## Saccharomyces cerevisiae YBL036C (Pyridoxal phosphate homeostasis protein)

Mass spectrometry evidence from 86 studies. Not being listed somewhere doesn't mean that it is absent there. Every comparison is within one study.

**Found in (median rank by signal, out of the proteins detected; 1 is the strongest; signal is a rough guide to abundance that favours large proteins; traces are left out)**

cultured cells: #820 of 3000 (82 studies, middle half 720 to 1100)
meiotic cells: #990 of 2600 (1 study)

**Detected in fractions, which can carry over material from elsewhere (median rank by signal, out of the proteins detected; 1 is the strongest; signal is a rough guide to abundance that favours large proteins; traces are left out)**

cultured cells, cytosol: #510 of 2600 (1 study)
cultured cells, soluble fraction: #560 of 2700 (2 studies, 440 to 680)

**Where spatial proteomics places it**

cytosol: yeast cells

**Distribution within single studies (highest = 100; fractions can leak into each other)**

fractions of cultured cells: whole 100, crude membranes 13, carbonate-washed membranes 5, ER membranes, Rtn1 immunoisolation 4
fractions of cultured cells: 30 kDa filter retentate 100, 50 kDa filter retentate 37, 100 kDa filter retentate 24
fractions of cultured cells: cytosol 100, 3,000 g pellet 23, 6,000 g pellet 19, 12,000 g pellet 18, down to 78,000 g pellet 1

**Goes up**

nitrogen limitation (C/N 50) vs carbon limitation [Saccharomyces cerevisiae chemostat cultures at dilution rate 0.2 per hour]: 1.4-fold (n=2)
Hsf1 depletion with Msn2/Msn4 deletion vs wild type, at 37 °C for 60 min [Saccharomyces cerevisiae cells]: 2.9-fold (n=3)
desiccated and rehydrated soluble fraction vs total lysate [clarified lysate of Saccharomyces cerevisiae BY4742 cells from log-phase culture]: 2.5-fold (n=3)
37 °C vs 23 °C in wild type [mitochondria isolated from Saccharomyces cerevisiae YPH499 cells]: 2.7-fold (n=4)

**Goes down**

Zeocin vs untreated, in wild-type cells [chromatin fraction of alpha-factor G1-arrested Saccharomyces cerevisiae cells]: 1.4-fold (n=3)

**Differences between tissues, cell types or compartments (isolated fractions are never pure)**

Elo3-isolated ER membranes vs whole cell lysate [Saccharomyces cerevisiae cells expressing Elo3 bait grown in SCD complete medium]: 6.1-fold lower (n=3)
Rtn1-isolated ER membranes vs whole cell lysate [Saccharomyces cerevisiae cells expressing Rtn1 bait grown in SCD complete medium]: 7.1-fold lower (n=3)